## Trehalose exposure and polar metabolites in drug-sensitive Mycobacterium tuberculosis filter cultures

Drug-sensitive Mycobacterium tuberculosis was grown on agar-supported filters to mid-log phase, then either given 20 mM trehalose or left untreated, and its polar metabolites were extracted for LC-MS. Trehalose is a disaccharide that mycobacteria use both to build cell-wall glycolipids and as a carbon source. The study proposes that a 'trehalose catalytic shift', which diverts trehalose from the cell wall into central carbon metabolism, supports persister formation and the emergence of drug resistance.

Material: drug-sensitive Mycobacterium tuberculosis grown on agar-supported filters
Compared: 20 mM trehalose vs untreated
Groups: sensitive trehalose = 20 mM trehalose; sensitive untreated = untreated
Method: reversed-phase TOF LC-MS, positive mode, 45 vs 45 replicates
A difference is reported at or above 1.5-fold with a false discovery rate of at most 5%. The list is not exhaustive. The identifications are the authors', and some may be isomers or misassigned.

Of 29 compounds tested, 1 was higher and none lower in “sensitive trehalose” than in “sensitive untreated”.

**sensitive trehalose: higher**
molecule,fold change,q
2-Acetylaminoadipic acid,1.9-fold,4e-14

2-Acetylaminoadipate, a lysine-related compound, rose with trehalose. A similar rise appears with trehalose in a totally drug-resistant strain but not in the rifampicin-resistant, multidrug-resistant or extensively drug-resistant strains. Within each group the twelve measurements fall into four sets of three near-identical values, so they are likely repeat measurements of about four cultures rather than twelve independent samples.